Title: SCO0929, Uncharacterized protein, Streptomyces coelicolor [SIDISVPSVSR2]

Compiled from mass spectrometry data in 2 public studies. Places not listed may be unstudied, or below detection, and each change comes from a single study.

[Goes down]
Streptomyces coelicolor colonies grown on SFM agar; strain 8H1B vs wild type: 1.6-fold (n=3)
Streptomyces coelicolor colonies grown on SFM agar; strain 9H1B vs wild type: 1.6-fold (n=3)
Streptomyces coelicolor A3(2) scbA deletion strains grown on solid 79NG medium; atrA overexpression vs empty vector, both in scbA deletion strain, 27 h: 1.7-fold (n=3)